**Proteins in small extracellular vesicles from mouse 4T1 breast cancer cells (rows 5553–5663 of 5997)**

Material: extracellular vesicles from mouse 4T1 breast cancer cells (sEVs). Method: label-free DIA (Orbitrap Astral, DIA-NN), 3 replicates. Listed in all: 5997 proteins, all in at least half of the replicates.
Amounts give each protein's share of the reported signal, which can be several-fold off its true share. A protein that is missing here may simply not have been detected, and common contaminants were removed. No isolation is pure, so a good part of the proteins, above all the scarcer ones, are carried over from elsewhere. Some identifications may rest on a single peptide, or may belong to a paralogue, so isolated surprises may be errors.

{"Rank": 5553, "Symbol": "Stard5", "Name": "StAR-related lipid transfer protein 5", "Abundance (ppm)": 2.7, "Detected in": "3/3", "Known location": ""}
{"Rank": 5554, "Symbol": "Tmem9", "Name": "Proton-transporting V-type ATPase complex assembly regulator TMEM9", "Abundance (ppm)": 2.7, "Detected in": "3/3", "Known location": "lysosome and late endosome membrane"}
{"Rank": 5555, "Symbol": "Bcar3", "Name": "Breast cancer anti-estrogen resistance protein 3 homolog", "Abundance (ppm)": 2.7, "Detected in": "3/3", "Known location": "cytoplasm and cell junction"}
{"Rank": 5556, "Symbol": "Pcmtd1", "Name": "Protein-L-isoaspartate O-methyltransferase domain-containing protein 1", "Abundance (ppm)": 2.7, "Detected in": "3/3", "Known location": "cytoplasm and membrane"}
{"Rank": 5557, "Symbol": "Cep97", "Name": "Centrosomal protein of 97 kDa", "Abundance (ppm)": 2.7, "Detected in": "2/3", "Known location": "cytoplasm and cytoskeleton"}
{"Rank": 5558, "Symbol": "Acox1", "Name": "Peroxisomal acyl-coenzyme A oxidase 1", "Abundance (ppm)": 2.7, "Detected in": "3/3", "Known location": "peroxisome"}
{"Rank": 5559, "Symbol": "Lcmt2", "Name": "tRNA wybutosine-synthesizing protein 4", "Abundance (ppm)": 2.7, "Detected in": "3/3", "Known location": ""}
{"Rank": 5560, "Symbol": "Snx7", "Name": "Sorting nexin-7", "Abundance (ppm)": 2.7, "Detected in": "3/3", "Known location": "early endosome membrane"}
{"Rank": 5561, "Symbol": "Vcpkmt", "Name": "Protein N-lysine methyltransferase METTL21D", "Abundance (ppm)": 2.7, "Detected in": "3/3", "Known location": "cytoplasm"}
{"Rank": 5562, "Symbol": "Trip4", "Name": "Activating signal cointegrator 1", "Abundance (ppm)": 2.7, "Detected in": "3/3", "Known location": "nucleus and cytoplasm"}
{"Rank": 5563, "Symbol": "Dnajc9", "Name": "DnaJ homolog subfamily C member 9", "Abundance (ppm)": 2.7, "Detected in": "3/3", "Known location": "nucleus and cytoplasm"}
{"Rank": 5564, "Symbol": "Nsd3", "Name": "Histone-lysine N-methyltransferase NSD3", "Abundance (ppm)": 2.7, "Detected in": "3/3", "Known location": "nucleus and chromosome"}
{"Rank": 5565, "Symbol": "Zcchc24", "Name": "Zinc finger CCHC domain-containing protein 24", "Abundance (ppm)": 2.7, "Detected in": "3/3", "Known location": ""}
{"Rank": 5566, "Symbol": "Usp28", "Name": "Ubiquitin carboxyl-terminal hydrolase 28", "Abundance (ppm)": 2.7, "Detected in": "3/3", "Known location": "nucleus and nucleoplasm"}
{"Rank": 5567, "Symbol": "Mars2", "Name": "Methionine--tRNA ligase, mitochondrial", "Abundance (ppm)": 2.7, "Detected in": "3/3", "Known location": "mitochondrion"}
{"Rank": 5568, "Symbol": "Rab19", "Name": "Ras-related protein Rab-19", "Abundance (ppm)": 2.7, "Detected in": "3/3", "Known location": "cell membrane"}
{"Rank": 5569, "Symbol": "Mecr", "Name": "Enoyl-[acyl-carrier-protein] reductase, mitochondrial", "Abundance (ppm)": 2.7, "Detected in": "3/3", "Known location": "mitochondrion"}
{"Rank": 5570, "Symbol": "Reep3", "Name": "Receptor expression-enhancing protein 3", "Abundance (ppm)": 2.7, "Detected in": "3/3", "Known location": "endoplasmic reticulum"}
{"Rank": 5571, "Symbol": "Nipal2", "Name": "NIPA-like protein 2", "Abundance (ppm)": 2.7, "Detected in": "2/3", "Known location": "membrane"}
{"Rank": 5572, "Symbol": "Atp8b1", "Name": "Phospholipid-transporting ATPase IC", "Abundance (ppm)": 2.7, "Detected in": "3/3", "Known location": "cell membrane and apical cell membrane"}
{"Rank": 5573, "Symbol": "Casp9", "Name": "Caspase-9", "Abundance (ppm)": 2.7, "Detected in": "3/3", "Known location": ""}
{"Rank": 5574, "Symbol": "Rbsn", "Name": "Rabenosyn-5", "Abundance (ppm)": 2.7, "Detected in": "3/3", "Known location": "cell membrane and early endosome membrane"}
{"Rank": 5575, "Symbol": "Tsc1", "Name": "Hamartin", "Abundance (ppm)": 2.7, "Detected in": "3/3", "Known location": "lysosome and cytoplasm"}
{"Rank": 5576, "Symbol": "Lamtor5", "Name": "Ragulator complex protein LAMTOR5", "Abundance (ppm)": 2.7, "Detected in": "3/3", "Known location": "lysosome and cytoplasm"}
{"Rank": 5577, "Symbol": "Nptxr", "Name": "Neuronal pentraxin receptor", "Abundance (ppm)": 2.7, "Detected in": "2/3", "Known location": "membrane"}
{"Rank": 5578, "Symbol": "Rbpms", "Name": "RNA-binding protein with multiple splicing", "Abundance (ppm)": 2.6, "Detected in": "2/3", "Known location": "nucleus and cytoplasm"}
{"Rank": 5579, "Symbol": "Fbxo28", "Name": "F-box only protein 28", "Abundance (ppm)": 2.6, "Detected in": "3/3", "Known location": "chromosome and centromere"}
{"Rank": 5580, "Symbol": "Mrpl24", "Name": "Large ribosomal subunit protein uL24m", "Abundance (ppm)": 2.6, "Detected in": "2/3", "Known location": "mitochondrion"}
{"Rank": 5581, "Symbol": "Smpd1", "Name": "Sphingomyelin phosphodiesterase", "Abundance (ppm)": 2.6, "Detected in": "3/3", "Known location": "lysosome and lipid droplet"}
{"Rank": 5582, "Symbol": "Obi1", "Name": "ORC ubiquitin ligase 1", "Abundance (ppm)": 2.6, "Detected in": "3/3", "Known location": "chromosome"}
{"Rank": 5583, "Symbol": "Acsf2", "Name": "Medium-chain acyl-CoA ligase ACSF2, mitochondrial", "Abundance (ppm)": 2.6, "Detected in": "3/3", "Known location": "mitochondrion"}
{"Rank": 5584, "Symbol": "Tcp11l2", "Name": "T-complex protein 11-like protein 2", "Abundance (ppm)": 2.6, "Detected in": "3/3", "Known location": "cytoplasm and cytoskeleton"}
{"Rank": 5585, "Symbol": "Ttc21b", "Name": "Tetratricopeptide repeat protein 21B", "Abundance (ppm)": 2.6, "Detected in": "3/3", "Known location": "cytoplasm and cytoskeleton"}
{"Rank": 5586, "Symbol": "Vtcn1", "Name": "V-set domain containing T-cell activation inhibitor 1", "Abundance (ppm)": 2.6, "Detected in": "3/3", "Known location": "cell membrane"}
{"Rank": 5587, "Symbol": "Q5EBG8", "Name": "Uncharacterized protein C1orf50 homolog", "Abundance (ppm)": 2.6, "Detected in": "3/3", "Known location": ""}
{"Rank": 5588, "Symbol": "Naa16", "Name": "N-alpha-acetyltransferase 16, NatA auxiliary subunit", "Abundance (ppm)": 2.6, "Detected in": "3/3", "Known location": ""}
{"Rank": 5589, "Symbol": "Nfatc2", "Name": "Nuclear factor of activated T-cells, cytoplasmic 2", "Abundance (ppm)": 2.6, "Detected in": "2/3", "Known location": "cytoplasm and nucleus"}
{"Rank": 5590, "Symbol": "Cyb5r1", "Name": "NADH-cytochrome b5 reductase 1", "Abundance (ppm)": 2.6, "Detected in": "3/3", "Known location": "membrane"}
{"Rank": 5591, "Symbol": "Rcn2", "Name": "Reticulocalbin-2", "Abundance (ppm)": 2.6, "Detected in": "3/3", "Known location": "endoplasmic reticulum"}
{"Rank": 5592, "Symbol": "Yipf6", "Name": "Protein YIPF6", "Abundance (ppm)": 2.6, "Detected in": "3/3", "Known location": "Golgi"}
{"Rank": 5593, "Symbol": "Rce1", "Name": "CAAX prenyl protease 2", "Abundance (ppm)": 2.6, "Detected in": "3/3", "Known location": "endoplasmic reticulum"}
{"Rank": 5594, "Symbol": "Dmap1", "Name": "DNA methyltransferase 1-associated protein 1", "Abundance (ppm)": 2.6, "Detected in": "3/3", "Known location": "nucleus and cytoplasm"}
{"Rank": 5595, "Symbol": "Ache", "Name": "Acetylcholinesterase", "Abundance (ppm)": 2.6, "Detected in": "3/3", "Known location": "synapse and secreted"}
{"Rank": 5596, "Symbol": "Noct", "Name": "Nocturnin", "Abundance (ppm)": 2.6, "Detected in": "3/3", "Known location": "cytoplasm and nucleus"}
{"Rank": 5597, "Symbol": "Hhat", "Name": "Protein-cysteine N-palmitoyltransferase HHAT", "Abundance (ppm)": 2.6, "Detected in": "2/3", "Known location": "endoplasmic reticulum and Golgi"}
{"Rank": 5598, "Symbol": "Tbl2", "Name": "Transducin beta-like protein 2", "Abundance (ppm)": 2.6, "Detected in": "3/3", "Known location": ""}
{"Rank": 5599, "Symbol": "Hax1", "Name": "HCLS1-associated protein X-1", "Abundance (ppm)": 2.6, "Detected in": "2/3", "Known location": "mitochondrion and endoplasmic reticulum"}
{"Rank": 5600, "Symbol": "Card10", "Name": "Caspase recruitment domain-containing protein 10", "Abundance (ppm)": 2.6, "Detected in": "3/3", "Known location": ""}
{"Rank": 5601, "Symbol": "Alg11", "Name": "GDP-Man:Man(3)GlcNAc(2)-PP-Dol alpha-1,2-mannosyltransferase", "Abundance (ppm)": 2.6, "Detected in": "3/3", "Known location": "endoplasmic reticulum"}
{"Rank": 5602, "Symbol": "Noa1", "Name": "Nitric oxide-associated protein 1", "Abundance (ppm)": 2.6, "Detected in": "2/3", "Known location": "mitochondrion"}
{"Rank": 5603, "Symbol": "Nsd2", "Name": "Histone-lysine N-methyltransferase NSD2", "Abundance (ppm)": 2.6, "Detected in": "3/3", "Known location": "nucleus and chromosome"}
{"Rank": 5604, "Symbol": "Dusp28", "Name": "Dual specificity phosphatase 28", "Abundance (ppm)": 2.5, "Detected in": "2/3", "Known location": ""}
{"Rank": 5605, "Symbol": "Mrpl1", "Name": "Large ribosomal subunit protein uL1m", "Abundance (ppm)": 2.5, "Detected in": "2/3", "Known location": "mitochondrion"}
{"Rank": 5606, "Symbol": "Golga2", "Name": "Golgin subfamily A member 2", "Abundance (ppm)": 2.5, "Detected in": "3/3", "Known location": "Golgi and endoplasmic reticulum"}
{"Rank": 5607, "Symbol": "Tmem102", "Name": "Transmembrane protein 102", "Abundance (ppm)": 2.5, "Detected in": "2/3", "Known location": "cell membrane"}
{"Rank": 5608, "Symbol": "Traf3", "Name": "TNF receptor-associated factor 3", "Abundance (ppm)": 2.5, "Detected in": "3/3", "Known location": "cytoplasm and endosome"}
{"Rank": 5609, "Symbol": "Mrpl22", "Name": "Large ribosomal subunit protein uL22m", "Abundance (ppm)": 2.5, "Detected in": "3/3", "Known location": "mitochondrion"}
{"Rank": 5610, "Symbol": "Gpn1", "Name": "GPN-loop GTPase 1", "Abundance (ppm)": 2.5, "Detected in": "3/3", "Known location": "cytoplasm and nucleus"}
{"Rank": 5611, "Symbol": "Ccndbp1", "Name": "Cyclin-D1-binding protein 1", "Abundance (ppm)": 2.5, "Detected in": "3/3", "Known location": "cytoplasm and nucleus"}
{"Rank": 5612, "Symbol": "Srbd1", "Name": "S1 RNA-binding domain-containing protein 1", "Abundance (ppm)": 2.5, "Detected in": "3/3", "Known location": ""}
{"Rank": 5613, "Symbol": "Tgfb3", "Name": "Transforming growth factor beta-3 proprotein", "Abundance (ppm)": 2.5, "Detected in": "3/3", "Known location": "secreted and extracellular space"}
{"Rank": 5614, "Symbol": "Nin", "Name": "Ninein", "Abundance (ppm)": 2.5, "Detected in": "3/3", "Known location": "cytoplasm and cytoskeleton"}
{"Rank": 5615, "Symbol": "Cyb5r4", "Name": "Cytochrome b5 reductase 4", "Abundance (ppm)": 2.5, "Detected in": "3/3", "Known location": "endoplasmic reticulum"}
{"Rank": 5616, "Symbol": "Mboat7", "Name": "Membrane-bound acylglycerophosphatidylinositol O-acyltransferase MBOAT7", "Abundance (ppm)": 2.5, "Detected in": "3/3", "Known location": "endoplasmic reticulum"}
{"Rank": 5617, "Symbol": "Elmod2", "Name": "ELMO domain-containing protein 2", "Abundance (ppm)": 2.5, "Detected in": "3/3", "Known location": ""}
{"Rank": 5618, "Symbol": "Wapl", "Name": "Wings apart-like protein homolog", "Abundance (ppm)": 2.5, "Detected in": "3/3", "Known location": "nucleus and chromosome"}
{"Rank": 5619, "Symbol": "Abca2", "Name": "ATP-binding cassette sub-family A member 2", "Abundance (ppm)": 2.5, "Detected in": "2/3", "Known location": "endosome membrane and lysosome"}
{"Rank": 5620, "Symbol": "Tmem97", "Name": "Sigma intracellular receptor 2", "Abundance (ppm)": 2.5, "Detected in": "2/3", "Known location": "rough endoplasmic reticulum membrane and nucleus"}
{"Rank": 5621, "Symbol": "Ndufa7", "Name": "NADH dehydrogenase [ubiquinone] 1 alpha subcomplex subunit 7", "Abundance (ppm)": 2.5, "Detected in": "3/3", "Known location": "mitochondrion"}
{"Rank": 5622, "Symbol": "Vezt", "Name": "Vezatin", "Abundance (ppm)": 2.4, "Detected in": "3/3", "Known location": "cell membrane and cell projection"}
{"Rank": 5623, "Symbol": "Dnajc21", "Name": "DnaJ homolog subfamily C member 21", "Abundance (ppm)": 2.4, "Detected in": "3/3", "Known location": "cytoplasm and nucleus"}
{"Rank": 5624, "Symbol": "Wdr62", "Name": "WD repeat-containing protein 62", "Abundance (ppm)": 2.4, "Detected in": "3/3", "Known location": "nucleus and cytoplasm"}
{"Rank": 5625, "Symbol": "Cdk10", "Name": "Cyclin-dependent kinase 10", "Abundance (ppm)": 2.4, "Detected in": "3/3", "Known location": "cytoplasm and cytoskeleton"}
{"Rank": 5626, "Symbol": "Myorg", "Name": "Myogenesis-regulating glycosidase", "Abundance (ppm)": 2.4, "Detected in": "2/3", "Known location": "nucleus and endoplasmic reticulum"}
{"Rank": 5627, "Symbol": "Parp16", "Name": "Protein mono-ADP-ribosyltransferase PARP16", "Abundance (ppm)": 2.4, "Detected in": "3/3", "Known location": "endoplasmic reticulum"}
{"Rank": 5628, "Symbol": "Gins4", "Name": "DNA replication complex GINS protein SLD5", "Abundance (ppm)": 2.4, "Detected in": "3/3", "Known location": "nucleus and chromosome"}
{"Rank": 5629, "Symbol": "Lif", "Name": "Leukemia inhibitory factor", "Abundance (ppm)": 2.4, "Detected in": "3/3", "Known location": "secreted"}
{"Rank": 5630, "Symbol": "Ylpm1", "Name": "YLP motif-containing protein 1", "Abundance (ppm)": 2.4, "Detected in": "3/3", "Known location": "nucleus"}
{"Rank": 5631, "Symbol": "Cdyl", "Name": "Chromodomain Y-like protein", "Abundance (ppm)": 2.4, "Detected in": "3/3", "Known location": "nucleus and chromosome"}
{"Rank": 5632, "Symbol": "Slc25a17", "Name": "Peroxisomal membrane protein PMP34", "Abundance (ppm)": 2.4, "Detected in": "3/3", "Known location": "cytoplasm and peroxisome"}
{"Rank": 5633, "Symbol": "Stim2", "Name": "Stromal interaction molecule 2", "Abundance (ppm)": 2.4, "Detected in": "3/3", "Known location": "endoplasmic reticulum"}
{"Rank": 5634, "Symbol": "Cnpy4", "Name": "Protein canopy homolog 4", "Abundance (ppm)": 2.4, "Detected in": "3/3", "Known location": "secreted"}
{"Rank": 5635, "Symbol": "Bcl2l13", "Name": "Bcl-2-like protein 13", "Abundance (ppm)": 2.4, "Detected in": "2/3", "Known location": "mitochondrion"}
{"Rank": 5636, "Symbol": "Ercc3", "Name": "General transcription and DNA repair factor IIH helicase/translocase subunit XPB", "Abundance (ppm)": 2.4, "Detected in": "3/3", "Known location": "nucleus"}
{"Rank": 5637, "Symbol": "Tspan33", "Name": "Tetraspanin-33", "Abundance (ppm)": 2.4, "Detected in": "3/3", "Known location": "cell membrane and cell junction"}
{"Rank": 5638, "Symbol": "Ncor1", "Name": "Nuclear receptor corepressor 1", "Abundance (ppm)": 2.4, "Detected in": "3/3", "Known location": "nucleus"}
{"Rank": 5639, "Symbol": "Glrx2", "Name": "Glutaredoxin-2, mitochondrial", "Abundance (ppm)": 2.4, "Detected in": "2/3", "Known location": "mitochondrion and nucleus"}
{"Rank": 5640, "Symbol": "Tut4", "Name": "Terminal uridylyltransferase 4", "Abundance (ppm)": 2.4, "Detected in": "3/3", "Known location": "nucleus and cytoplasm"}
{"Rank": 5641, "Symbol": "Marchf7", "Name": "E3 ubiquitin-protein ligase MARCHF7", "Abundance (ppm)": 2.4, "Detected in": "3/3", "Known location": "cytoplasm"}
{"Rank": 5642, "Symbol": "Gins2", "Name": "DNA replication complex GINS protein PSF2", "Abundance (ppm)": 2.4, "Detected in": "3/3", "Known location": "nucleus and chromosome"}
{"Rank": 5643, "Symbol": "Znf277", "Name": "Zinc finger protein 277", "Abundance (ppm)": 2.4, "Detected in": "3/3", "Known location": "nucleus and cytoplasm"}
{"Rank": 5644, "Symbol": "Bckdhb", "Name": "2-oxoisovalerate dehydrogenase subunit beta, mitochondrial", "Abundance (ppm)": 2.4, "Detected in": "3/3", "Known location": "mitochondrion"}
{"Rank": 5645, "Symbol": "Malsu1", "Name": "Mitochondrial assembly of ribosomal large subunit protein 1", "Abundance (ppm)": 2.4, "Detected in": "2/3", "Known location": "mitochondrion"}
{"Rank": 5646, "Symbol": "Rad23a", "Name": "UV excision repair protein RAD23 homolog A", "Abundance (ppm)": 2.4, "Detected in": "3/3", "Known location": "nucleus"}
{"Rank": 5647, "Symbol": "Ppic", "Name": "Peptidyl-prolyl cis-trans isomerase C", "Abundance (ppm)": 2.4, "Detected in": "2/3", "Known location": "cytoplasm"}
{"Rank": 5648, "Symbol": "Txnrd3", "Name": "Thioredoxin reductase 3", "Abundance (ppm)": 2.4, "Detected in": "3/3", "Known location": "cytoplasm and nucleus"}
{"Rank": 5649, "Symbol": "Ano8", "Name": "Anoctamin-8", "Abundance (ppm)": 2.3, "Detected in": "2/3", "Known location": "cell membrane"}
{"Rank": 5650, "Symbol": "Alg9", "Name": "Alpha-1,2-mannosyltransferase ALG9", "Abundance (ppm)": 2.3, "Detected in": "3/3", "Known location": "endoplasmic reticulum"}
{"Rank": 5651, "Symbol": "Espl1", "Name": "Separin", "Abundance (ppm)": 2.3, "Detected in": "3/3", "Known location": "cytoplasm and nucleus"}
{"Rank": 5652, "Symbol": "Lemd2", "Name": "LEM domain-containing protein 2", "Abundance (ppm)": 2.3, "Detected in": "3/3", "Known location": "nucleus and cytoplasm"}
{"Rank": 5653, "Symbol": "Slc35b1", "Name": "Solute carrier family 35 member B1", "Abundance (ppm)": 2.3, "Detected in": "3/3", "Known location": "endoplasmic reticulum"}
{"Rank": 5654, "Symbol": "Pcmtd2", "Name": "Protein-L-isoaspartate O-methyltransferase domain-containing protein 2", "Abundance (ppm)": 2.3, "Detected in": "3/3", "Known location": "cytoplasm"}
{"Rank": 5655, "Symbol": "Ric1", "Name": "Guanine nucleotide exchange factor subunit RIC1", "Abundance (ppm)": 2.3, "Detected in": "3/3", "Known location": "cytoplasm and cytosol"}
{"Rank": 5656, "Symbol": "Ppp1r12c", "Name": "Protein phosphatase 1 regulatory subunit 12C", "Abundance (ppm)": 2.3, "Detected in": "3/3", "Known location": "cytoplasm and cytoskeleton"}
{"Rank": 5657, "Symbol": "Sav1", "Name": "Protein salvador homolog 1", "Abundance (ppm)": 2.3, "Detected in": "2/3", "Known location": "nucleus and cytoplasm"}
{"Rank": 5658, "Symbol": "Hdac10", "Name": "Polyamine deacetylase HDAC10", "Abundance (ppm)": 2.3, "Detected in": "3/3", "Known location": "cytoplasm and nucleus"}
{"Rank": 5659, "Symbol": "Trmt10c", "Name": "tRNA methyltransferase 10 homolog C", "Abundance (ppm)": 2.3, "Detected in": "2/3", "Known location": "mitochondrion"}
{"Rank": 5660, "Symbol": "Rufy2", "Name": "RUN and FYVE domain-containing protein 2", "Abundance (ppm)": 2.3, "Detected in": "3/3", "Known location": "nucleus"}
{"Rank": 5661, "Symbol": "Marchf5", "Name": "E3 ubiquitin-protein ligase MARCHF5", "Abundance (ppm)": 2.3, "Detected in": "3/3", "Known location": "mitochondrion and endoplasmic reticulum"}
{"Rank": 5662, "Symbol": "Trub1", "Name": "Pseudouridylate synthase TRUB1", "Abundance (ppm)": 2.3, "Detected in": "3/3", "Known location": "nucleus and cytoplasm"}
{"Rank": 5663, "Symbol": "Akap12", "Name": "A-kinase anchor protein 12", "Abundance (ppm)": 2.3, "Detected in": "3/3", "Known location": "cytoplasm and cytoskeleton"}